**SM with a 25:2 acyl chain**

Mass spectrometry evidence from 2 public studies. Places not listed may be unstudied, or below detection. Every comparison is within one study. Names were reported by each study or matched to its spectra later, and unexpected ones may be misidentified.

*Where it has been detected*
  epididymal adipose tissue (Mus musculus): 1 study
  cerebral cortex (Mus musculus): 1 study
  liver (Mus musculus): 1 study
  skeletal muscle (Mus musculus): 1 study

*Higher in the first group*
  aged (112 weeks) vs young (8 weeks) [cerebral cortex of male C57BL/6J mice]: 2.4× (n=5)